Danio rerio umps Uridine 5'-monophosphate synthase [B8JLL1]

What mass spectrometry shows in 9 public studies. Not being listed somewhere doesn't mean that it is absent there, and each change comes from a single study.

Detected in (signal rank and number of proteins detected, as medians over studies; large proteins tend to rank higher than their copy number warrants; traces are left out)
- embryo  no. 740 of 2700 (2 studies, 700 to 780)
- liver  no. 1400 of 5200 (1 study)
- gastrointestinal tract  no. 1100 of 1700 (1 study)
- atrium  no. 2000 of 5300 (1 study)
- larval trunk  no. 2100 of 5700 (1 study)
- ventricle  no. 2100 of 5000 (1 study)
- endothelial cells  no. 1300 of 2000 (1 study)
- PAC2 cells  no. 2800 of 6400 (1 study)
- sperm  no. 3100 of 4700 (1 study)

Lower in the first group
- day 14 (stationary phase) vs day 8 (exponential phase), in zebrafish PAC2 embryonic cell line cultured cells: 1.6× (n=4)
- day 28 (late stationary phase) vs day 4 (early exponential phase), in zebrafish PAC2 embryonic cell line cultured cells: 1.5× (n=3)
- day 18 (early stationary phase) vs day 7 (mid-exponential phase), in zebrafish PAC2 embryonic cell line cultured cells: 1.5× (n=3)